# Whole-cell proteome of Pseudomonas putida KT2440 with DMSO vehicle added at culture start [1-374 of 3748]

This is the full proteome of the soil bacterium Pseudomonas putida KT2440. Cells were treated only with the DMSO vehicle, added at the start of culture as opposed to at stationary phase. Proteins were cleaned up on carboxylate beads, digested with trypsin and measured by label-free data-independent acquisition.

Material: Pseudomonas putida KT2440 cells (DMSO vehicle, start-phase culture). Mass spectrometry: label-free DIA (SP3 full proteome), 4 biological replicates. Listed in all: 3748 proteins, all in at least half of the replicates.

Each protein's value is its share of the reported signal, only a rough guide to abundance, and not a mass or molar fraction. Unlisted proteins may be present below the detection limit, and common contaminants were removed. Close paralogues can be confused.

| rank | symbol | protein | share (ppm) |
| --- | --- | --- | --- |
| 1 | groEL | Chaperonin GroEL | 8300 |
| 2 | tufB | Elongation factor Tu-B | 7400 |
| 3 | glnA | Glutamine synthetase | 6600 |
| 4 | rpmG | Large ribosomal subunit protein bL33 | 6400 |
| 5 | oprH | Outer membrane protein H1 | 5400 |
| 6 | pal | Peptidoglycan-associated lipoprotein | 5300 |
| 7 | oprD | Basic-amino-acid specific porin OprD | 5200 |
| 8 | oprB-I | Carbohydrate-selective porin | 5100 |
| 9 | rpsB | Small ribosomal subunit protein uS2 | 5000 |
| 10 | rpmF | Large ribosomal subunit protein bL32 | 4800 |
| 11 | oprF | Outer membrane porin F | 4700 |
| 12 | sucC | Succinate--CoA ligase [ADP-forming] subunit beta | 4600 |
| 13 | yeaG | Protein kinase | 4600 |
| 14 | ahcY | Adenosylhomocysteinase | 4400 |
| 15 | fusA | Elongation factor G 1 | 4400 |
| 16 | fliC | Flagellin | 4400 |
| 17 | dnaK | Chaperone protein DnaK | 4200 |
| 18 | rplO | Large ribosomal subunit protein uL15 | 4200 |
| 19 | gltI | Glutamate / aspartate ABC transporter-periplasmic binding protein | 4100 |
| 20 | proC | Pyrroline-5-carboxylate reductase | 3900 |
| 21 | PP_4870 | Azurin | 3800 |
| 22 | rplA | Large ribosomal subunit protein uL1 | 3700 |
| 23 | arcB | Ornithine carbamoyltransferase, catabolic | 3700 |
| 24 | rpmD | Large ribosomal subunit protein uL30 | 3600 |
| 25 | cspA-II | Nucleic acid cold-shock chaperone | 3600 |
| 26 | gntT | D-gluconate transporter | 3500 |
| 27 | ilvC | Ketol-acid reductoisomerase (NADP(+)) | 3500 |
| 28 | rplP | Large ribosomal subunit protein uL16 | 3500 |
| 29 | rplE | Large ribosomal subunit protein uL5 | 3500 |
| 30 | rplU | Large ribosomal subunit protein bL21 | 3500 |
| 31 | rplC | Large ribosomal subunit protein uL3 | 3500 |
| 32 | PP_5007 | Polyhydroxyalkanoate granule-associated protein GA2 | 3500 |
| 33 | aceE | Pyruvate dehydrogenase E1 component | 3400 |
| 34 | glnK | Activator of NRII(GlnL/NtrB) phosphatase | 3400 |
| 35 | efp | Elongation factor P | 3400 |
| 36 | rpsQ | Small ribosomal subunit protein uS17 | 3400 |
| 37 | rplB | Large ribosomal subunit protein uL2 | 3300 |
| 38 | rplR | Large ribosomal subunit protein uL18 | 3300 |
| 39 | arcA | Arginine deiminase | 3300 |
| 40 | rpsD | Small ribosomal subunit protein uS4 | 3200 |
| 41 | rplL | Large ribosomal subunit protein bL12 | 3200 |
| 42 | PP_3288 | Universal stress protein family | 3200 |
| 43 | atpA | ATP synthase subunit alpha | 3200 |
| 44 | clpX | ATP-dependent Clp protease ATP-binding subunit ClpX | 3200 |
| 45 | capB | Cold shock protein CapB | 3100 |
| 46 | katG | Catalase-peroxidase | 3100 |
| 47 | rplY | Large ribosomal subunit protein bL25 | 3100 |
| 48 | maeB | Malic enzyme B | 3100 |
| 49 | ridA | Aminoacrylate/iminopropionate hydrolase/deaminase | 3100 |
| 50 | atpC | ATP synthase epsilon chain | 3000 |
| 51 | gtsA | Mannose/glucose ABC transporter, glucose-binding periplasmic protein | 3000 |
| 52 | rpsA | 30S ribosomal protein S1 | 3000 |
| 53 | rpsG | Small ribosomal subunit protein uS7 | 2900 |
| 54 | rpsR | Small ribosomal subunit protein bS18 | 2900 |
| 55 | hupB | DNA binding regulator, beta subunit B | 2800 |
| 56 | sucD | Succinate--CoA ligase | 2800 |
| 57 | rplS | Large ribosomal subunit protein bL19 | 2700 |
| 58 | rpmB | Large ribosomal subunit protein bL28 | 2700 |
| 59 | acnB | Aconitate hydratase B | 2700 |
| 60 | rpsM | Small ribosomal subunit protein uS13 | 2600 |
| 61 | metK | S-adenosylmethionine synthase | 2600 |
| 62 | rplW | Large ribosomal subunit protein uL23 | 2600 |
| 63 | rpsJ | Small ribosomal subunit protein uS10 | 2600 |
| 64 | rplT | Large ribosomal subunit protein bL20 | 2600 |
| 65 | rpsT | Small ribosomal subunit protein bS20 | 2500 |
| 66 | rplF | Large ribosomal subunit protein uL6 | 2500 |
| 67 | rpoC | DNA-directed RNA polymerase subunit beta' | 2500 |
| 68 | adhP | Short-chain alcohol dehydrogenase | 2500 |
| 69 | rpsN | Small ribosomal subunit protein uS14 | 2500 |
| 70 | tig | Trigger factor | 2500 |
| 71 | icd | Isocitrate dehydrogenase | 2400 |
| 72 | atpD | ATP synthase subunit beta | 2400 |
| 73 | tsaA | Thioredoxin peroxidase | 2400 |
| 74 | zwfA | Glucose-6-phosphate 1-dehydrogenase | 2400 |
| 75 | ilvE | Branched-chain-amino-acid aminotransferase | 2400 |
| 76 | sdhB | succinate dehydrogenase | 2400 |
| 77 | PP_1121 | OmpA family protein | 2300 |
| 78 | argG | Argininosuccinate synthase | 2300 |
| 79 | glyA2 | Serine hydroxymethyltransferase 2 | 2300 |
| 80 | PP_3775 | Sarcosine oxidase | 2300 |
| 81 | rpsP | Small ribosomal subunit protein bS16 | 2300 |
| 82 | rpoA | DNA-directed RNA polymerase subunit alpha | 2200 |
| 83 | tsf | Elongation factor Ts | 2200 |
| 84 | rpsH | Small ribosomal subunit protein uS8 | 2200 |
| 85 | acpP | Acyl carrier protein | 2200 |
| 86 | trxA | Thioredoxin | 2100 |
| 87 | rplI | Large ribosomal subunit protein bL9 | 2100 |
| 88 | rpsE | Small ribosomal subunit protein uS5 | 2100 |
| 89 | pycB | Pyruvate carboxylase subunit B | 2100 |
| 90 | PP_4867 | Branched-chain amino acid ABC transporter, periplasmic amino acid-binding protein (BraC-like) | 2100 |
| 91 | htpG | Chaperone protein HtpG | 2100 |
| 92 | rpsL | Small ribosomal subunit protein uS12 | 2100 |
| 93 | rplD | Large ribosomal subunit protein uL4 | 2100 |
| 94 | pydX | NADP-dependent dihydropyrimidine dehydrogenase subunit | 2100 |
| 95 | oprE | Outer-membrane porin E | 2100 |
| 96 | sucA | oxoglutarate dehydrogenase (succinyl-transferring) | 2000 |
| 97 | rpsI | Small ribosomal subunit protein uS9 | 2000 |
| 98 | PP_1366 | Transcriptional regulator MvaT, P16 subunit | 2000 |
| 99 | rpsC | Small ribosomal subunit protein uS3 | 2000 |
| 100 | gltA | Citrate synthase | 2000 |
| 101 | rpoB | DNA-directed RNA polymerase subunit beta | 1900 |
| 102 | eda | 2-dehydro-3-deoxy-phosphogluconate aldolase | 1900 |
| 103 | ppa | Inorganic pyrophosphatase | 1900 |
| 104 | ndk | Nucleoside diphosphate kinase | 1900 |
| 105 | arcC | Carbamate kinase | 1900 |
| 106 | PP_3234 | Heat shock protein, HSP20 family | 1900 |
| 107 | tufA | Elongation factor Tu-A | 1900 |
| 108 | tyrB | Aminotransferase | 1900 |
| 109 | pydB | D-hydantoinase/dihydropyrimidinase | 1800 |
| 110 | guaB | Inosine-5'-monophosphate dehydrogenase | 1800 |
| 111 | rplQ | Large ribosomal subunit protein bL17 | 1800 |
| 112 | slyB | Outer membrane lipoprotein | 1800 |
| 113 | gtsD | Mannose/glucose ABC transporter-ATP binding subunit | 1800 |
| 114 | PP_0541 | Acetyltransferase, GNAT family | 1800 |
| 115 | idh | Isocitrate dehydrogenase | 1800 |
| 116 | rplM | Large ribosomal subunit protein uL13 | 1800 |
| 117 | rpsU | Small ribosomal subunit protein bS21 | 1800 |
| 118 | eno | Enolase | 1700 |
| 119 | rplN | Large ribosomal subunit protein uL14 | 1700 |
| 120 | PP_3089 | Type VI secretion system effector, Hcp1 family | 1700 |
| 121 | PP_0897 | Fumarate hydratase class I | 1700 |
| 122 | PP_0018 | TIGR04255 family protein | 1700 |
| 123 | edd | Phosphogluconate dehydratase | 1700 |
| 124 | adk | Adenylate kinase | 1700 |
| 125 | oprG | Outer membrane protein OprG | 1700 |
| 126 | ribH | 6,7-dimethyl-8-ribityllumazine synthase | 1700 |
| 127 | gapA | Glyceraldehyde-3-phosphate dehydrogenase | 1600 |
| 128 | sodB | Superoxide dismutase [Fe] | 1600 |
| 129 | etfB | Electron transfer flavoprotein subunit beta | 1600 |
| 130 | spuD | Spermidine/putrescine ABC transporter-periplasmic subunit | 1600 |
| 131 | argT | Lysine / arginine / ornithine ABC transporter-periplasmic binding protein | 1600 |
| 132 | davD | Glutarate-semialdehyde dehydrogenase | 1600 |
| 133 | rpsF | Small ribosomal subunit protein bS6 | 1600 |
| 134 | PP_5008 | Poly granule-associated protein | 1600 |
| 135 | cynT | Carbonic anhydrase | 1600 |
| 136 | gapB | Glyceraldehyde-3-phosphate dehydrogenase | 1500 |
| 137 | fba | Fructose-1,6-bisphosphate aldolase | 1500 |
| 138 | mmsA-II | Methylmalonate-semialdehyde dehydrogenase | 1500 |
| 139 | groES | Co-chaperonin GroES | 1500 |
| 140 | rplV | Large ribosomal subunit protein uL22 | 1500 |
| 141 | petC | Ubiquinol--cytochrome c reductase, cytochrome c1 | 1500 |
| 142 | sucB | Dihydrolipoyllysine-residue succinyltransferase component of 2-oxoglutarate dehydrogenase complex | 1500 |
| 143 | PP_4473 | Aspartate kinase | 1500 |
| 144 | rplK | Large ribosomal subunit protein uL11 | 1500 |
| 145 | lpdG | Dihydrolipoyl dehydrogenase | 1500 |
| 146 | rplJ | Large ribosomal subunit protein uL10 | 1500 |
| 147 | rpsK | Small ribosomal subunit protein uS11 | 1500 |
| 148 | rplX | Large ribosomal subunit protein uL24 | 1500 |
| 149 | tolC | Agglutination protein | 1500 |
| 150 | PP_3784 | Endoribonuclease L-PSP | 1500 |
| 151 | sdhA | Succinate dehydrogenase flavoprotein subunit | 1400 |
| 152 | infA | Translation initiation factor IF-1 | 1400 |
| 153 | pnp | Polyribonucleotide nucleotidyltransferase | 1400 |
| 154 | pydA | Dihydrothymine dehydrogenase | 1400 |
| 155 | accC | Biotin carboxylase | 1400 |
| 156 | dnaN | Beta sliding clamp | 1400 |
| 157 | PP_0766 | DUF1329 domain-containing protein | 1400 |
| 158 | livK | Branched-chain amino acids ABC transporter-periplasmic leucine binding subunit | 1400 |
| 159 | PP_1478 | Xenobiotic reductase | 1400 |
| 160 | aldB-I | Aldehyde dehydrogenase | 1400 |
| 161 | infB | Translation initiation factor IF-2 | 1400 |
| 162 | pepN | Aminopeptidase N | 1400 |
| 163 | aceF | Acetyltransferase component of pyruvate dehydrogenase complex | 1400 |
| 164 | yhdW | Amino-acid ABC transporter-binding protein YhdW | 1400 |
| 165 | cc | Cytochrome c4 | 1400 |
| 166 | hyuC | N-carbamoyl-beta-alanine amidohydrolase/allantoine amidohydrolase 2 | 1300 |
| 167 | aspS | Aspartate--tRNA(Asp/Asn) ligase | 1300 |
| 168 | PP_4448 | Helicase HerA central domain-containing protein | 1300 |
| 169 | galU | UTP--glucose-1-phosphate uridylyltransferase | 1300 |
| 170 | prs | Ribose-phosphate pyrophosphokinase | 1300 |
| 171 | etfA | Electron transfer flavoprotein subunit alpha | 1300 |
| 172 | rne | Ribonuclease E | 1300 |
| 173 | PP_3146 | Oxidoreductase | 1300 |
| 174 | PP_5661 | Lipoprotein | 1300 |
| 175 | nusA | Transcription termination/antitermination protein NusA | 1300 |
| 176 | hflC | Protein HflC | 1300 |
| 177 | petA | Ubiquinol-cytochrome c reductase iron-sulfur subunit | 1300 |
| 178 | dps | DNA-binding stress protein | 1300 |
| 179 | purT | Formate-dependent phosphoribosylglycinamide formyltransferase | 1300 |
| 180 | rpsS | Small ribosomal subunit protein uS19 | 1300 |
| 181 | sdhD | Succinate dehydrogenase hydrophobic membrane anchor subunit | 1200 |
| 182 | ahpC | Alkyl hydroperoxide reductase C | 1200 |
| 183 | PP_4561 | UPF0337 protein PP_4561 | 1200 |
| 184 | cysI | Sulphite reductase hemoprotein, beta subunit | 1200 |
| 185 | tktA | Transketolase | 1200 |
| 186 | nusG | Transcription termination/antitermination protein NusG | 1200 |
| 187 | bfr-II | Bacterioferritin | 1200 |
| 188 | PP_0763 | Medium-chain-fatty-acid CoA ligase | 1200 |
| 189 | PP_2187 | Universal stress protein family | 1200 |
| 190 | sseA | 3-mercaptopyruvate sulfurtransferase | 1200 |
| 191 | nrdA | Ribonucleoside-diphosphate reductase | 1200 |
| 192 | oprQ | Outer-membrane porin D | 1200 |
| 193 | nuoC | NADH-quinone oxidoreductase subunit C/D | 1200 |
| 194 | ohr | Organic hydroperoxide resistance protein | 1200 |
| 195 | nuoG | NADH-quinone oxidoreductase subunit G | 1200 |
| 196 | frr | Ribosome-recycling factor | 1200 |
| 197 | PP_0998 | DUF5064 domain-containing protein | 1200 |
| 198 | fur | Ferric uptake regulation protein | 1200 |
| 199 | PP_4707 | OsmY-related protein | 1200 |
| 200 | serA | D-3-phosphoglycerate dehydrogenase | 1200 |
| 201 | ilvD | Dihydroxy-acid dehydratase | 1200 |
| 202 | metF | Methylenetetrahydrofolate reductase | 1200 |
| 203 | gatA | Glutamyl-tRNA(Gln) amidotransferase subunit A | 1200 |
| 204 | gmd | GDP-mannose 4,6-dehydratase | 1200 |
| 205 | PP_5395 | N(4)-bis(aminopropyl)spermidine synthase C-terminal domain-containing protein | 1100 |
| 206 | PP_5156 | DUF4399 domain-containing protein | 1100 |
| 207 | gtsB | Mannose/glucose ABC transporter, permease protein | 1100 |
| 208 | purA | Adenylosuccinate synthetase | 1100 |
| 209 | serS | Serine--tRNA ligase | 1100 |
| 210 | cpo | Non-heme chloroperoxidase | 1100 |
| 211 | PP_4315 | Enzyme | 1100 |
| 212 | accB | Biotin carboxyl carrier protein of acetyl-CoA carboxylase | 1100 |
| 213 | fbp | Fructose-1,6-bisphosphatase class 1 | 1100 |
| 214 | gltB | L-glutamate synthase(NADPH) alpha subunit | 1100 |
| 215 | algP | Transcriptional regulatory protein AlgP | 1100 |
| 216 | phoP | Two component system DNA-binding transcriptional dual regulator | 1100 |
| 217 | fabG | 3-oxoacyl-[acyl-carrier-protein] reductase | 1100 |
| 218 | rho | Transcription termination factor Rho | 1100 |
| 219 | carB | Carbamoyl phosphate synthase large chain | 1100 |
| 220 | ccoO-I | Cytochrome c oxidase subunit, cbb3-type | 1100 |
| 221 | glgX | Glycogen debranching enzyme | 1000 |
| 222 | lysS | Lysine--tRNA ligase | 1000 |
| 223 | PP_2036 | 4-hydroxy-tetrahydrodipicolinate synthase | 1000 |
| 224 | cysD | Sulfate adenylyltransferase subunit 2 | 1000 |
| 225 | ygaU | Regulator of murein cross-linking | 1000 |
| 226 | cysB | Transcriptional dual regulator / CysB-O-acetyl-L-serine | 1000 |
| 227 | hslU | ATP-dependent protease ATPase subunit HslU | 990 |
| 228 | ppsA | Phosphoenolpyruvate synthase | 990 |
| 229 | PP_4178 | Dienelactone hydrolase family protein | 990 |
| 230 | ftsZ | Cell division protein FtsZ | 980 |
| 231 | lon-II | Lon protease | 980 |
| 232 | bfr-I | Bacterioferritin | 980 |
| 233 | trxB | Thioredoxin reductase | 980 |
| 234 | pgl | 6-phosphogluconolactonase | 980 |
| 235 | pycA | Pyruvate carboxylase subunit A | 980 |
| 236 | chrR | Quinone reductase | 970 |
| 237 | PP_4981 | UPF0312 protein PP_4981 | 970 |
| 238 | pykA | Pyruvate kinase | 970 |
| 239 | PP_4588 | Oxidoreductase (Nitroreductase family) | 960 |
| 240 | purL | Phosphoribosylformylglycinamidine synthase | 960 |
| 241 | clpB | Chaperone protein ClpB | 960 |
| 242 | thiG | Thiazole synthase | 960 |
| 243 | hemN | Coproporphyrinogen-III oxidase | 960 |
| 244 | thrS | Threonine--tRNA ligase | 950 |
| 245 | PP_1776 | mannose-1-phosphate guanylyltransferase | 950 |
| 246 | PP_1430 | Probable periplasmic serine endoprotease DegP-like | 950 |
| 247 | gyrA | DNA gyrase subunit A | 940 |
| 248 | infC | Translation initiation factor IF-3 | 940 |
| 249 | prpC | Citrate synthase | 930 |
| 250 | cysNC | Sulfate adenylyltransferase subunit 1 | 920 |
| 251 | ftsA | Cell division protein FtsA | 920 |
| 252 | hemB | Delta-aminolevulinic acid dehydratase | 920 |
| 253 | PP_1787 | Tetratricopeptide repeat protein | 920 |
| 254 | amtB | Ammonium transporter | 910 |
| 255 | carA | Carbamoyl phosphate synthase small chain | 910 |
| 256 | hpf | Ribosome hibernation promoting factor | 910 |
| 257 | rpmA | Large ribosomal subunit protein bL27 | 910 |
| 258 | clpP | ATP-dependent Clp protease proteolytic subunit | 910 |
| 259 | fabV | Enoyl-[acyl-carrier-protein] reductase [NADH] | 900 |
| 260 | PP_4476 | Topoisomerase II | 900 |
| 261 | trpA | Tryptophan synthase alpha chain | 890 |
| 262 | proS | Proline--tRNA ligase | 890 |
| 263 | PP_3785 | Uncharacterized protein | 890 |
| 264 | typA | Large ribosomal subunit assembly factor BipA | 890 |
| 265 | ilvI | Acetolactate synthase | 880 |
| 266 | pepA | Probable cytosol aminopeptidase | 880 |
| 267 | hmgA | Homogentisate 1,2-dioxygenase | 880 |
| 268 | cbpA | Curved DNA-binding protein | 880 |
| 269 | PP_2928 | Saccharopine dehydrogenase | 880 |
| 270 | murA | UDP-N-acetylglucosamine 1-carboxyvinyltransferase | 870 |
| 271 | PP_0913 | Imelysin-like domain-containing protein | 870 |
| 272 | atpF | ATP synthase subunit b | 870 |
| 273 | glyS | Glycine--tRNA ligase beta subunit | 870 |
| 274 | rpmC | Large ribosomal subunit protein uL29 | 870 |
| 275 | purH | Bifunctional purine biosynthesis protein PurH | 860 |
| 276 | ttg2D | Toluene tolerance protein | 860 |
| 277 | PP_3431 | ThiJ/PfpI family protein | 850 |
| 278 | PP_0368 | Acyl-CoA dehydrogenase | 850 |
| 279 | PP_1726 | ABC transporter, periplasmic binding protein | 850 |
| 280 | PP_0797 | DUF2383 domain-containing protein | 840 |
| 281 | nuoF | NADH-quinone oxidoreductase subunit F | 840 |
| 282 | surA | Chaperone SurA | 840 |
| 283 | lpxC | UDP-3-O-acyl-N-acetylglucosamine deacetylase | 840 |
| 284 | fabZ | 3-hydroxyacyl-[acyl-carrier-protein] dehydratase FabZ | 840 |
| 285 | PP_1502 | OmpA family protein | 830 |
| 286 | yiaD | OmpA/MotB domain-containing protein | 830 |
| 287 | PP_5304 | Lipoprotein | 830 |
| 288 | ppiA | Peptidyl-prolyl cis-trans isomerase | 830 |
| 289 | secA | Protein translocase subunit SecA | 830 |
| 290 | ppiC-II | Peptidyl-prolyl cis-trans isomerase C (Rotamase C) | 830 |
| 291 | grpE | Protein GrpE | 820 |
| 292 | opgG | Glucans biosynthesis protein G | 820 |
| 293 | zipA | Cell division protein ZipA | 810 |
| 294 | PP_4944 | Carbamoyltransferase | 810 |
| 295 | greA | Transcription elongation factor GreA | 810 |
| 296 | artJ | L-arginine ABC transporter-periplasmic binding subunit | 810 |
| 297 | PP_3611 | Uncharacterized protein | 800 |
| 298 | gpmI | 2,3-bisphosphoglycerate-independent phosphoglycerate mutase | 800 |
| 299 | pgm | Phosphoglucomutase | 800 |
| 300 | amn | AMP nucleosidase | 790 |
| 301 | purC | Phosphoribosylaminoimidazole-succinocarboxamide synthase | 790 |
| 302 | dapA | 4-hydroxy-tetrahydrodipicolinate synthase | 790 |
| 303 | gntZ | 6-phosphogluconate dehydrogenase, decarboxylating | 780 |
| 304 | PP_2648 | Universal stress protein family | 780 |
| 305 | PP_0591 | Adenine deaminase | 780 |
| 306 | rffG | dTDP-glucose 4,6-dehydratase | 780 |
| 307 | PP_0596 | Omega-amino acid--pyruvate aminotransferase | 780 |
| 308 | glgP | Alpha-1,4 glucan phosphorylase | 780 |
| 309 | serC | Phosphoserine aminotransferase | 780 |
| 310 | valS | Valine--tRNA ligase | 780 |
| 311 | PP_5024 | Amino acid ABC transporter, periplasmic amino acid-binding protein | 780 |
| 312 | gcvT-I | aminomethyltransferase | 770 |
| 313 | PP_4504 | LTXXQ domain protein | 770 |
| 314 | speC | Ornithine decarboxylase | 770 |
| 315 | elbB | Glyoxalase | 760 |
| 316 | PP_0235 | Thioredoxin peroxidase | 760 |
| 317 | accD | Acetyl-coenzyme A carboxylase carboxyl transferase subunit beta | 750 |
| 318 | PP_5517 | Phage protein | 750 |
| 319 | PP_1291 | PhoH family protein | 750 |
| 320 | PP_4881 | Iron ABC transporter, periplasmic iron-binding protein | 750 |
| 321 | ettA | Energy-dependent translational throttle protein EttA | 750 |
| 322 | amaC | Aminotransferase | 740 |
| 323 | asd | Aspartate-semialdehyde dehydrogenase | 740 |
| 324 | hflK | Protein HflK | 740 |
| 325 | leuD | 3-isopropylmalate dehydratase small subunit | 740 |
| 326 | leuA | 2-isopropylmalate synthase | 740 |
| 327 | PP_1600 | Skp-like protein | 740 |
| 328 | PP_4770 | DUF2076 domain-containing protein | 730 |
| 329 | PP_2528 | O-acetylhomoserine (Thiol)-lyase | 730 |
| 330 | PP_0806 | Surface adhesion protein | 730 |
| 331 | dapB | 4-hydroxy-tetrahydrodipicolinate reductase | 730 |
| 332 | PP_4506 | Putative NAD(P)H nitroreductase | 730 |
| 333 | ppnP | Pyrimidine/purine nucleoside phosphorylase | 730 |
| 334 | rsfS | Ribosomal silencing factor RsfS | 730 |
| 335 | fadB | Fatty acid oxidation complex subunit alpha | 730 |
| 336 | gtsC | Mannose/glucose ABC transporter, permease protein | 730 |
| 337 | hupA | DNA-binding protein HU-alpha | 730 |
| 338 | aceA | Isocitrate lyase | 730 |
| 339 | catB | Muconate cycloisomerase 1 | 720 |
| 340 | aroA | 3-phosphoshikimate 1-carboxyvinyltransferase | 720 |
| 341 | argD | Acetylornithine aminotransferase | 720 |
| 342 | PP_1845 | Enoyl-CoA hydratase/isomerase family protein | 720 |
| 343 | rpmH | Large ribosomal subunit protein bL34 | 720 |
| 344 | fpr-I | ferredoxin--NADP(+) reductase | 720 |
| 345 | PP_0765 | Adhesin | 720 |
| 346 | trpB | Tryptophan synthase beta chain | 710 |
| 347 | cyoB | Cytochrome bo(3) ubiquinol oxidase subunit 1 | 710 |
| 348 | guaA | GMP synthase [glutamine-hydrolyzing] | 710 |
| 349 | atpG | ATP synthase gamma chain | 710 |
| 350 | rfbA | Glucose-1-phosphate thymidylyltransferase | 710 |
| 351 | alaS | Alanine--tRNA ligase | 710 |
| 352 | ppx | Exopolyphosphatase | 710 |
| 353 | petB | Cytochrome b | 710 |
| 354 | leuB | 3-isopropylmalate dehydrogenase | 700 |
| 355 | glcB | Malate synthase G | 700 |
| 356 | ilvH | Acetolactate synthase small subunit | 700 |
| 357 | PP_2084 | Putative 4-hydroxy-4-methyl-2-oxoglutarate aldolase | 690 |
| 358 | PP_2233 | Hydrolase, isochorismatase family | 690 |
| 359 | bktB | Beta-ketothiolase BktB | 690 |
| 360 | PP_3107 | DUF1795 domain-containing protein | 690 |
| 361 | ubiE | Ubiquinone/menaquinone biosynthesis C-methyltransferase UbiE | 690 |
| 362 | davT | 5-aminovalerate aminotransferase DavT | 690 |
| 363 | PP_5232 | Transcriptional regulator SutA | 690 |
| 364 | aroF-I | Phospho-2-dehydro-3-deoxyheptonate aldolase | 680 |
| 365 | dnaJ | Chaperone protein DnaJ | 680 |
| 366 | rhlE | ATP-dependent RNA helicase RhlE | 680 |
| 367 | ppiB | Peptidyl-prolyl cis-trans isomerase | 680 |
| 368 | PP_4332 | Chemotaxis protein CheW | 680 |
| 369 | fabB | 3-oxoacyl-[acyl-carrier-protein] synthase 1 | 680 |
| 370 | fleQ | Transcriptional regulator FleQ | 670 |
| 371 | argB | Acetylglutamate kinase | 670 |
| 372 | gdhB | glutamate dehydrogenase | 670 |
| 373 | srmB | ATP-dependent DEAD-box RNA helicase require for 50S ribosomal subunit biogenesis | 670 |
| 374 | PP_3904 | Transcriptional regulator | 670 |

The most abundant proteins are typical of a growing bacterium: GroEL, elongation factor Tu, glutamine synthetase, elongation factor G and many ribosomal proteins. Outer-membrane porins and lipoproteins rank high, including OprH, OprD, OprF, OprB and Pal, as does flagellin, in line with this motile Gram-negative organism. Values are each protein's share of the total measured signal, not absolute amounts.